**Whole-cell proteome of human fibroblasts 2 hours after Sendai virus infection [1-430 of 7318]**

Cultured human fibroblasts were infected with Sendai virus, a respirovirus used as a strong trigger of RIG-I/MAVS antiviral signalling, and whole-cell lysates were taken 2 hours later. This is an early point in a time course of infection.

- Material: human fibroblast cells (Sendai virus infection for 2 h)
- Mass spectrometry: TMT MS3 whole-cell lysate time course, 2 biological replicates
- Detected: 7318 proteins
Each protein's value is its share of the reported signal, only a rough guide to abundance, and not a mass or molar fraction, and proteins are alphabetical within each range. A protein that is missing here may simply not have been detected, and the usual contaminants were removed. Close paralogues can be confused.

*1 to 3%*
- AHNAK, Neuroblast differentiation-associated protein AHNAK

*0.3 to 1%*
- ACTA2, Actin, aortic smooth muscle
- DYNC1H1, Cytoplasmic dynein 1 heavy chain 1
- FLNA, Filamin-A
- FLNC, Filamin-C
- FN1, Fibronectin
- GAPDH, Glyceraldehyde-3-phosphate dehydrogenase
- MYH9, Myosin-9
- PLEC, Plectin
- VCL, Vinculin
- VIM, Vimentin

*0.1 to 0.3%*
- ACLY, ATP-citrate synthase
- ACTG1, Actin, cytoplasmic 2
- ACTN1, Alpha-actinin-1
- ACTN4, Alpha-actinin-4
- ALDOA, Fructose-bisphosphate aldolase A
- ANXA2, Annexin A2
- ANXA6, Annexin A6
- CALD1, Caldesmon
- CALR, Calreticulin
- CCT5, T-complex protein 1 subunit epsilon
- CFL1, Cofilin-1
- CLTC, Clathrin heavy chain 1
- COL12A1, Collagen alpha-1(XII) chain
- COL1A1, Collagen alpha-1(I) chain
- COL1A2, Collagen alpha-2(I) chain
- COL6A3, Collagen alpha-3(VI) chain
- DST, Dystonin
- EEF1A1, Elongation factor 1-alpha 1
- EEF1A2, Elongation factor 1-alpha 2
- EEF2, Elongation factor 2
- EIF3A, Eukaryotic translation initiation factor 3 subunit A
- ENO1, Alpha-enolase
- EPRS1, Bifunctional glutamate/proline--tRNA ligase
- FLNB, Filamin-B
- GCN1, Stalled ribosome sensor GCN1
- GOLGB1, Golgin subfamily B member 1
- H2BC18, Histone H2B type 2-F
- H4C1, Histone H4
- HDLBP, Vigilin
- HNRNPM, Heterogeneous nuclear ribonucleoprotein M
- HNRNPU, Heterogeneous nuclear ribonucleoprotein U
- HSP90AA1, Heat shock protein HSP 90-alpha
- HSP90AB1, Heat shock protein HSP 90-beta
- HSP90B1, Endoplasmin
- HSPA5, Endoplasmic reticulum chaperone BiP
- HSPA8, Heat shock cognate 71 kDa protein
- IQGAP1, Ras GTPase-activating-like protein IQGAP1
- LGALS1, Galectin-1
- LMNA, Prelamin-A/C
- LMO7, LIM domain only protein 7
- LRP1, Prolow-density lipoprotein receptor-related protein 1
- MACF1, Microtubule-actin cross-linking factor 1, isoforms 1/2/3/4/5
- MAP1A, Microtubule-associated protein 1A
- MAP1B, Microtubule-associated protein 1B
- MAP4, Microtubule-associated protein 4
- MKI67, Proliferation marker protein Ki-67
- MSN, Moesin
- MYH10, Myosin-10
- MYLK, Myosin light chain kinase, smooth muscle
- MYOF, Myoferlin
- NES, Nestin
- P4HB, Protein disulfide-isomerase
- PDIA4, Protein disulfide-isomerase A4
- PFN1, Profilin-1
- PGK1, Phosphoglycerate kinase 1
- PKM, Pyruvate kinase PKM
- POTEI, POTE ankyrin domain family member I
- PRKDC, DNA-dependent protein kinase catalytic subunit
- RANBP2, E3 SUMO-protein ligase RanBP2
- RRBP1, Ribosome-binding protein 1
- SNRNP200, U5 small nuclear ribonucleoprotein 200 kDa helicase
- SPTAN1, Spectrin alpha chain, non-erythrocytic 1
- SPTBN1, Spectrin beta chain, non-erythrocytic 1
- SYNE1, Nesprin-1
- TAGLN, Transgelin
- TAGLN2, Transgelin-2
- THBS1, Thrombospondin-1
- TLN1, Talin-1
- TUBA1A, Tubulin alpha-1A chain
- TUBB3, Tubulin beta-3 chain
- TUBB4B, Tubulin beta-4B chain
- UTRN, Utrophin
- YWHAE, 14-3-3 protein epsilon

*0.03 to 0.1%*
- AARS1, Alanine--tRNA ligase, cytoplasmic
- ACIN1, Apoptotic chromatin condensation inducer in the nucleus
- ACO2, Aconitate hydratase, mitochondrial
- ACTR2, Actin-related protein 2
- ACTR3, Actin-related protein 3
- ADAR, Double-stranded RNA-specific adenosine deaminase
- ADH5, Alcohol dehydrogenase class-3
- AKAP12, A-kinase anchor protein 12
- AKAP9, A-kinase anchor protein 9
- ANPEP, Aminopeptidase N
- ANXA1, Annexin A1
- ANXA5, Annexin A5
- AP2A1, AP-2 complex subunit alpha-1
- AP2B1, AP-2 complex subunit beta
- AP3D1, AP-3 complex subunit delta-1
- ARCN1, Coatomer subunit delta
- ARHGEF2, Rho guanine nucleotide exchange factor 2
- ARPC2, Actin-related protein 2/3 complex subunit 2
- ATP1A1, Sodium/potassium-transporting ATPase subunit alpha-1
- ATP2A2, Sarcoplasmic/endoplasmic reticulum calcium ATPase 2
- ATP2B1, Plasma membrane calcium-transporting ATPase 1
- ATP2B4, Plasma membrane calcium-transporting ATPase 4
- ATP5F1A, ATP synthase F(1) complex subunit alpha, mitochondrial
- ATP5F1B, ATP synthase F(1) complex subunit beta, mitochondrial
- BAZ1B, Tyrosine-protein kinase BAZ1B
- BCAP31, B-cell receptor-associated protein 31
- BOD1L1, Biorientation of chromosomes in cell division protein 1-like 1
- CACYBP, Calcyclin-binding protein
- CAD, Multifunctional protein CAD
- CALU, Calumenin
- CAND1, Cullin-associated NEDD8-dissociated protein 1
- CANX, Calnexin
- CAP1, Adenylyl cyclase-associated protein 1
- CAPN2, Calpain-2 catalytic subunit
- CARS1, Cysteine--tRNA ligase, cytoplasmic
- CAST, Calpastatin
- CAVIN1, Caveolae-associated protein 1
- CCDC88A, Girdin
- CCT2, T-complex protein 1 subunit beta
- CCT3, T-complex protein 1 subunit gamma
- CCT4, T-complex protein 1 subunit delta
- CCT7, T-complex protein 1 subunit eta
- CCT8, T-complex protein 1 subunit theta
- CDC42BPA, Serine/threonine-protein kinase MRCK alpha
- CHD4, Chromodomain-helicase-DNA-binding protein 4
- CKAP4, Cytoskeleton-associated protein 4
- CKAP5, Cytoskeleton-associated protein 5
- CLASP1, CLIP-associating protein 1
- CLIC1, Chloride intracellular channel protein 1
- CLIC4, Chloride intracellular channel protein 4
- CLIP1, CAP-Gly domain-containing linker protein 1
- CLIP2, CAP-Gly domain-containing linker protein 2
- CNN1, Calponin-1
- CNN2, Calponin-2
- CNN3, Calponin-3
- COL3A1, Collagen alpha-1(III) chain
- COL6A1, Collagen alpha-1(VI) chain
- COL6A2, Collagen alpha-2(VI) chain
- COPA, Coatomer subunit alpha
- COPB1, Coatomer subunit beta
- COPB2, Coatomer subunit beta'
- COPG1, Coatomer subunit gamma-1
- CORO1C, Coronin-1C
- CRTAP, Cartilage-associated protein
- CSDE1, Cold shock domain-containing protein E1
- CSE1L, Exportin-2
- CSRP1, Cysteine and glycine-rich protein 1
- CTNNA1, Catenin alpha-1
- CTNNB1, Catenin beta-1
- CTNND1, Catenin delta-1
- CTTN, Src substrate cortactin
- CUL4B, Cullin-4B
- DARS1, Aspartate--tRNA ligase, cytoplasmic
- DBN1, Drebrin
- DCTN1, Dynactin subunit 1
- DDB1, DNA damage-binding protein 1
- DDX1, ATP-dependent RNA helicase DDX1
- DDX17, Probable ATP-dependent RNA helicase DDX17
- DDX21, Nucleolar RNA helicase 2
- DDX3X, ATP-dependent RNA helicase DDX3X
- DDX46, Probable ATP-dependent RNA helicase DDX46
- DDX5, Probable ATP-dependent RNA helicase DDX5
- DHX15, ATP-dependent RNA helicase DHX15
- DHX9, ATP-dependent RNA helicase A
- DIAPH1, Protein diaphanous homolog 1
- DNAJC13, DnaJ homolog subfamily C member 13
- DNMT1, DNA (cytosine-5)-methyltransferase 1
- DPYSL2, Dihydropyrimidinase-related protein 2
- DPYSL3, Dihydropyrimidinase-related protein 3
- DSTN, Destrin
- DYNC1LI1, Cytoplasmic dynein 1 light intermediate chain 1
- ECPAS, Proteasome adapter and scaffold protein ECM29
- EEA1, Early endosome antigen 1
- EEF1D, Elongation factor 1-delta
- EEF1G, Elongation factor 1-gamma
- EFTUD2, 116 kDa U5 small nuclear ribonucleoprotein component
- EHD2, EH domain-containing protein 2
- EIF2S2, Eukaryotic translation initiation factor 2 subunit 2
- EIF3B, Eukaryotic translation initiation factor 3 subunit B
- EIF3C, Eukaryotic translation initiation factor 3 subunit C
- EIF4A2, Eukaryotic initiation factor 4A-II
- EIF4B, Eukaryotic translation initiation factor 4B
- EIF4G1, Eukaryotic translation initiation factor 4 gamma 1
- EIF4G2, Eukaryotic translation initiation factor 4 gamma 2
- EIF5, Eukaryotic translation initiation factor 5
- EIF5B, Eukaryotic translation initiation factor 5B
- EPB41L2, Band 4.1-like protein 2
- ERC1, ELKS/Rab6-interacting/CAST family member 1
- ESYT1, Extended synaptotagmin-1
- EZR, Ezrin
- FASN, Fatty acid synthase
- FAT1, Protocadherin Fat 1
- FBN1, Fibrillin-1
- FBN2, Fibrillin-2
- FERMT2, Fermitin family homolog 2
- FH, Fumarate hydratase, mitochondrial
- FHL2, Four and a half LIM domains protein 2
- FKBP10, Peptidyl-prolyl cis-trans isomerase FKBP10
- FLII, Protein flightless-1 homolog
- FSCN1, Fascin
- FUBP1, Far upstream element-binding protein 1
- G6PD, Glucose-6-phosphate 1-dehydrogenase
- GANAB, Neutral alpha-glucosidase AB
- GARS1, Glycine--tRNA ligase
- GDI1, Rab GDP dissociation inhibitor alpha
- GDI2, Rab GDP dissociation inhibitor beta
- GFPT1, Glutamine--fructose-6-phosphate aminotransferase [isomerizing] 1
- GLG1, Golgi apparatus protein 1
- GOLGA3, Golgin subfamily A member 3
- GOLGA4, Golgin subfamily A member 4
- GSN, Gelsolin
- GSPT1, Eukaryotic peptide chain release factor GTP-binding subunit ERF3A
- GSTP1, Glutathione S-transferase P
- GTF2I, General transcription factor II-I
- HADHA, Trifunctional enzyme subunit alpha, mitochondrial
- HECTD1, E3 ubiquitin-protein ligase HECTD1
- HK1, Hexokinase-1
- HMGB1, High mobility group protein B1
- HNRNPA2B1, Heterogeneous nuclear ribonucleoproteins A2/B1
- HNRNPD, Heterogeneous nuclear ribonucleoprotein D0
- HNRNPK, Heterogeneous nuclear ribonucleoprotein K
- HNRNPL, Heterogeneous nuclear ribonucleoprotein L
- HNRNPR, Heterogeneous nuclear ribonucleoprotein R
- HNRNPUL2, Heterogeneous nuclear ribonucleoprotein U-like protein 2
- HSPA1B, Heat shock 70 kDa protein 1B
- HSPA4, Heat shock 70 kDa protein 4
- HSPA9, Stress-70 protein, mitochondrial
- HSPB1, Heat shock protein beta-1
- HSPD1, 60 kDa heat shock protein, mitochondrial
- HSPG2, Basement membrane-specific heparan sulfate proteoglycan core protein
- HSPH1, Heat shock protein 105 kDa
- HUWE1, E3 ubiquitin-protein ligase HUWE1
- HYOU1, Hypoxia up-regulated protein 1
- IARS1, Isoleucine--tRNA ligase, cytoplasmic
- IGF2R, Cation-independent mannose-6-phosphate receptor
- ILF3, Interleukin enhancer-binding factor 3
- ILK, Scaffold protein ILK
- IMMT, MICOS complex subunit MIC60
- IPO5, Importin-5
- IQGAP3, Ras GTPase-activating-like protein IQGAP3
- ITGA1, Integrin alpha-1
- ITGAV, Integrin alpha-V
- ITGB1, Integrin beta-1
- KIF5B, Kinesin-1 heavy chain
- KLC1, Kinesin light chain 1
- KPNB1, Importin subunit beta-1
- KTN1, Kinectin
- LARP1, La-related protein 1
- LARS1, Leucine--tRNA ligase, cytoplasmic
- LASP1, LIM and SH3 domain protein 1
- LDHA, L-lactate dehydrogenase A chain
- LIMA1, LIM domain and actin-binding protein 1
- LMNB1, Lamin-B1
- LMNB2, Lamin-B2
- LRPPRC, Leucine-rich PPR motif-containing protein, mitochondrial
- LRRFIP1, Leucine-rich repeat flightless-interacting protein 1
- MARCKS, Myristoylated alanine-rich C-kinase substrate
- MATR3, Matrin-3
- MCM2, DNA replication licensing factor MCM2
- MCM3, DNA replication licensing factor MCM3
- MDH2, Malate dehydrogenase, mitochondrial
- MIA3, Transport and Golgi organization protein 1 homolog
- MPRIP, Myosin phosphatase Rho-interacting protein
- MTHFD1, C-1-tetrahydrofolate synthase, cytoplasmic
- MVP, Major vault protein
- MXRA5, Matrix-remodeling-associated protein 5
- MYH11, Myosin-11
- MYH14, Myosin-14
- MYL12B, Myosin regulatory light chain 12B
- MYL6, Myosin light polypeptide 6
- MYO18A, Unconventional myosin-XVIIIa
- MYO1B, Unconventional myosin-Ib
- MYO1C, Unconventional myosin-Ic
- MYO9B, Unconventional myosin-IXb
- NAA15, N-alpha-acetyltransferase 15, NatA auxiliary subunit
- NAP1L1, Nucleosome assembly protein 1-like 1
- NASP, Nuclear autoantigenic sperm protein
- NCL, Nucleolin
- NEXN, Nexilin
- NME2, Nucleoside diphosphate kinase B
- NNT, NAD(P) transhydrogenase, mitochondrial
- NONO, Non-POU domain-containing octamer-binding protein
- NPEPPS, Puromycin-sensitive aminopeptidase
- NPM1, Nucleophosmin
- NSF, Vesicle-fusing ATPase
- NUDC, Nuclear migration protein nudC
- NUMA1, Nuclear mitotic apparatus protein 1
- NUP153, Nuclear pore complex protein Nup153
- P4HA1, Prolyl 4-hydroxylase subunit alpha-1
- P4HA2, Prolyl 4-hydroxylase subunit alpha-2
- PA2G4, Proliferation-associated protein 2G4
- PABPC4, Polyadenylate-binding protein 4
- PALLD, Palladin
- PALM2AKAP2, PALM2-AKAP2 fusion protein
- PARP1, Poly [ADP-ribose] polymerase 1
- PCNA, Proliferating cell nuclear antigen
- PDCD6IP, Programmed cell death 6-interacting protein
- PDIA3, Protein disulfide-isomerase A3
- PDLIM5, PDZ and LIM domain protein 5
- PDLIM7, PDZ and LIM domain protein 7
- PDS5B, Sister chromatid cohesion protein PDS5 homolog B
- PFKP, ATP-dependent 6-phosphofructokinase, platelet type
- PGAM1, Phosphoglycerate mutase 1
- PITRM1, Presequence protease, mitochondrial
- PLOD1, Procollagen-lysine,2-oxoglutarate 5-dioxygenase 1
- PLOD2, Procollagen-lysine,2-oxoglutarate 5-dioxygenase 2
- PLS3, Plastin-3
- PPFIBP1, Liprin-beta-1
- PPIA, Peptidyl-prolyl cis-trans isomerase A
- PPIB, Peptidyl-prolyl cis-trans isomerase B
- PPP1R12A, Protein phosphatase 1 regulatory subunit 12A
- PRDX1, Peroxiredoxin-1
- PRDX6, Peroxiredoxin-6
- PRKCSH, Glucosidase 2 subunit beta
- PRPF6, Pre-mRNA-processing factor 6
- PRPF8, Pre-mRNA-processing-splicing factor 8
- PRRC2C, Protein PRRC2C
- PSAP, Prosaposin
- PSMA1, Proteasome subunit alpha type-1
- PSMC2, 26S proteasome regulatory subunit 7
- PSMC3, 26S proteasome regulatory subunit 6A
- PSMD1, 26S proteasome non-ATPase regulatory subunit 1
- PSMD12, 26S proteasome non-ATPase regulatory subunit 12
- PSMD2, 26S proteasome non-ATPase regulatory subunit 2
- PYGB, Glycogen phosphorylase, brain form
- RAB1A, Ras-related protein Rab-1A
- RAD50, DNA repair protein RAD50
- RANGAP1, Ran GTPase-activating protein 1
- RARS1, Arginine--tRNA ligase, cytoplasmic
- RIF1, Telomere-associated protein RIF1
- RNF213, E3 ubiquitin-protein ligase RNF213
- ROCK1, Rho-associated protein kinase 1
- ROCK2, Rho-associated protein kinase 2
- RPL10, Large ribosomal subunit protein uL16
- RPL10A, Large ribosomal subunit protein uL1
- RPL3, Large ribosomal subunit protein uL3
- RPL32, Large ribosomal subunit protein eL32
- RPL4, Large ribosomal subunit protein uL4
- RPL5, Large ribosomal subunit protein uL18
- RPN1, Dolichyl-diphosphooligosaccharide--protein glycosyltransferase subunit 1
- RPS10, Small ribosomal subunit protein eS10
- RPS2, Small ribosomal subunit protein uS5
- RPS27A, Ubiquitin-ribosomal protein eS31 fusion protein
- RPS3, Small ribosomal subunit protein uS3
- RPS3A, Small ribosomal subunit protein eS1
- RPS4X, Small ribosomal subunit protein eS4, X isoform
- RPS9, Small ribosomal subunit protein uS4
- S100A6, Protein S100-A6
- SACS, Sacsin
- SEC23A, Protein transport protein Sec23A
- SEC31A, Protein transport protein Sec31A
- SEPTIN2, Septin-2
- SEPTIN7, Septin-7
- SEPTIN9, Septin-9
- SERBP1, SERPINE1 mRNA-binding protein 1
- SERPINH1, Serpin H1
- SF3A1, Splicing factor 3A subunit 1
- SF3B1, Splicing factor 3B subunit 1
- SF3B2, Splicing factor 3B subunit 2
- SF3B3, Splicing factor 3B subunit 3
- SFPQ, Splicing factor, proline- and glutamine-rich
- SLK, STE20-like serine/threonine-protein kinase
- SMC1A, Structural maintenance of chromosomes protein 1A
- SMC2, Structural maintenance of chromosomes protein 2
- SMC3, Structural maintenance of chromosomes protein 3
- SMC4, Structural maintenance of chromosomes protein 4
- SMCHD1, Structural maintenance of chromosomes flexible hinge domain-containing protein 1
- SND1, Staphylococcal nuclease domain-containing protein 1
- SPAG9, C-Jun-amino-terminal kinase-interacting protein 4
- SRP54, Signal recognition particle subunit SRP54
- SRRM2, Serine/arginine repetitive matrix protein 2
- SRRT, Serrate RNA effector molecule homolog
- SSB, Lupus La protein
- STAT1, Signal transducer and activator of transcription 1-alpha/beta
- STIP1, Stress-induced-phosphoprotein 1
- SYNCRIP, Heterogeneous nuclear ribonucleoprotein Q
- SYNE2, Nesprin-2
- SYNPO2, Synaptopodin-2
- TALDO1, Transaldolase
- TARS1, Threonine--tRNA ligase 1, cytoplasmic
- TCOF1, Treacle protein
- TCP1, T-complex protein 1 subunit alpha
- TGM2, Protein-glutamine gamma-glutamyltransferase 2
- TJP1, Tight junction protein 1
- TKT, Transketolase
- TLN2, Talin-2
- TNC, Tenascin
- TNKS1BP1, 182 kDa tankyrase-1-binding protein
- TNPO1, Transportin-1
- TOP1, DNA topoisomerase 1
- TOP2B, DNA topoisomerase 2-beta
- TP53BP1, TP53-binding protein 1
- TPI1, Triosephosphate isomerase
- TPM1, Tropomyosin alpha-1 chain
- TPM3, Tropomyosin alpha-3 chain
- TPM4, Tropomyosin alpha-4 chain
- TPP2, Tripeptidyl-peptidase 2
- TPR, Nucleoprotein TPR
- TPT1, Translationally-controlled tumor protein
- TRIM28, Transcription intermediary factor 1-beta
- TRIO, Triple functional domain protein
- TRIP11, Thyroid receptor-interacting protein 11
- TUBB1, Tubulin beta-1 chain
- TUBB6, Tubulin beta-6 chain
- TXN, Thioredoxin
- UACA, Uveal autoantigen with coiled-coil domains and ankyrin repeats
- UBA1, Ubiquitin-like modifier-activating enzyme 1
- UBA6, Ubiquitin-like modifier-activating enzyme 6
- UBR4, E3 ubiquitin-protein ligase UBR4
- UCHL1, Ubiquitin carboxyl-terminal hydrolase isozyme L1
- UGDH, UDP-glucose 6-dehydrogenase
- UGGT1, UDP-glucose:glycoprotein glucosyltransferase 1
- UGP2, UTP--glucose-1-phosphate uridylyltransferase
- USO1, General vesicular transport factor p115
- USP9X, Ubiquitin carboxyl-terminal hydrolase 9X
- VARS1, Valine--tRNA ligase
- VCP, Transitional endoplasmic reticulum ATPase
- WDR1, WD repeat-containing protein 1
- XPO1, Exportin-1
- XRCC5, X-ray repair cross-complementing protein 5
- XRCC6, X-ray repair cross-complementing protein 6
- YARS1, Tyrosine--tRNA ligase, cytoplasmic
- YWHAG, 14-3-3 protein gamma
- YWHAQ, 14-3-3 protein theta
- YWHAZ, 14-3-3 protein zeta/delta
- ZYX, Zyxin

The list is dominated by cytoskeletal, adhesion and extracellular matrix proteins typical of fibroblasts, including AHNAK, MYH9, filamin A, vimentin, fibronectin and collagens.